**Histidylphenylalanine**

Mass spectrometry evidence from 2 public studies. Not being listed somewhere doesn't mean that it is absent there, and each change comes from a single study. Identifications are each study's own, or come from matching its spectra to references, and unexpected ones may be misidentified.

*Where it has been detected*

* blood plasma (Homo sapiens): 1 study
* blood serum (Homo sapiens): 1 study
* red blood cells (Homo sapiens): 1 study